# Polar cationic metabolites in mouse cecal contents at 22 °C

Cecal contents were taken by dissection from mice kept at a standard room temperature of 22 °C for 7 days, the reference group in a study of how ambient temperature shapes gut metabolism. Metabolites were extracted in methanol and measured by capillary electrophoresis–time-of-flight mass spectrometry in positive ion mode, which captures amino acids, amines, nucleosides and similar small charged molecules.

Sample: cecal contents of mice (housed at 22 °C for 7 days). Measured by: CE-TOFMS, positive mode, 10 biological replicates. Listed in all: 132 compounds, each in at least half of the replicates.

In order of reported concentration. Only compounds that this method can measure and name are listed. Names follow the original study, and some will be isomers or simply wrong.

rank,name,found_in
1,Glutamic acid,10/10
2,Aspartic acid,10/10
3,Taurine,10/10
4,Alanine,10/10
5,5-Aminopentanoic acid,10/10
6,Glycine,10/10
7,Glutamine,10/10
8,Lysine,10/10
9,Threonine,10/10
10,Proline,10/10
11,Valine,10/10
12,Serine,10/10
13,Citrulline,10/10
14,Asparagine,10/10
15,5-Hydroxyindoleacetic acid,10/10
16,Ornithine,10/10
17,Arginine,10/10
18,Allantoin,10/10
19,Inosine,10/10
20,Hydroxyproline,10/10
21,Tyrosine,10/10
22,Histidine,10/10
23,Creatine,10/10
24,Leucine,10/10
25,gamma-Butyrobetaine,10/10
26,Choline,10/10
27,Pipecolic acid,10/10
28,Hypoxanthine,10/10
29,Isoleucine,10/10
30,Phenylalanine,10/10
31,Methionine,10/10
32,Uridine,8/10
33,Tryptophan,10/10
34,5-Oxoproline,10/10
35,Ala-Ala,10/10
36,Guanine,10/10
37,GABA,10/10
38,Indole-3-acetaldehyde,10/10
39,beta-Alanine,10/10
40,Thymidine,10/10
41,N-Acetylglucosamine,10/10
42,Methionine sulfoxide,10/10
43,Homoserine,10/10
44,Anserine,10/10
45,Spermidine,10/10
46,Nicotinamide,10/10
47,Urea,5/10
48,NMN,10/10
49,2-Aminoadipic acid,10/10
50,Phosphorylcholine,10/10
51,N-Methylalanine,10/10
52,Glycerophosphocholine,10/10
53,Sarcosine,10/10
54,Betaine,10/10
55,Cytidine,10/10
56,Adenosine,10/10
57,S-Adenosylmethionine,10/10
58,3-Aminoisobutyric acid,10/10
59,Betaine aldehyde,10/10
60,Creatinine,10/10
61,Indole-3-ethanol,10/10
62,Guanosine,10/10
63,ADMA,10/10
64,6-Aminohexanoic acid,10/10
65,Argininosuccinic acid,10/10
66,5-Hydroxylysine,10/10
67,3-Methylhistidine,10/10
68,N-Acetylornithine,10/10
69,N6-Acetyllysine,10/10
70,N-Acetylhistidine,10/10
71,5'-Methylthioadenosine,10/10
72,Adenine,10/10
73,Riboflavin,10/10
74,4-Aminobenzoic acid,10/10
75,Putrescine,10/10
76,"N6,N6,N6-Trimethyllysine",10/10
77,Serotonin,10/10
78,Carnitine,10/10
79,"N1,N8-Diacetylspermidine",10/10
80,Pyridoxine,10/10
81,Thiamine,10/10
82,N1-Acetylspermidine,10/10
83,1-Amino-2-propanol,8/10
84,CAR 2:0,10/10
85,Diethanolamine,10/10
86,Histamine,10/10
87,Pyridoxamine 5'-phosphate,10/10
88,Hypotaurine,7/10
89,4-Guanidinobutanoic acid,10/10
90,alpha-Methylserine,10/10
91,N-Acetylputrescine,10/10
92,Saccharopine,10/10
93,Gly-Leu,10/10
94,Imidazoleacetic acid,10/10
95,SDMA,10/10
96,Ophthalmic acid,10/10
97,2'-Deoxycytidine,10/10
98,Glucosamine,9/10
99,Urocanic acid,10/10
100,4-Hydroxymethylimidazole,10/10
101,Cytosine,10/10
102,N-Acetylhistamine,10/10
103,Proline betaine,10/10
104,Tyramine,10/10
105,N8-Acetylspermidine,10/10
106,Desthiobiotin,5/10
107,"2,4-Diaminobutyric acid",8/10
108,Betonicine,9/10
109,Cystathionine,5/10
110,N-Acetylvaline,8/10
111,Gly-Gly,6/10
112,Cadaverine,10/10
113,Pyridoxamine,9/10
114,S-Adenosylhomocysteine,9/10
115,2-Aminophenol,10/10
116,Glutathione disulfide,7/10
117,"N,N-Dimethylglycine",6/10
118,N-Methylglutamic acid,5/10
119,Agmatine,10/10
120,4-Amino-3-hydroxybutyric acid,6/10
121,"N1,N12-Diacetylspermine",10/10
122,Lysinamide,10/10
123,gamma-Glutamyl-2-aminobutyric acid,6/10
124,1-Methylnicotinamide,8/10
125,beta-Alanyl-lysine,9/10
126,Thiamine monophosphate,5/10
127,Acetylcholine,10/10
128,Trigonelline,6/10
129,5-Methylcytosine,5/10
130,Isoamylamine,7/10
131,1-Methylhistamine,7/10
132,N6-Methyl-2'-deoxyadenosine,5/10

Free amino acids dominate, led by glutamate, aspartate and alanine, along with taurine, which gut bacteria release when they deconjugate taurine-linked bile acids. 5-Aminopentanoic acid ranks high; it is a bacterial product of lysine and proline fermentation. Dietary plant compounds such as proline betaine and betonicine also appear, reflecting the chow.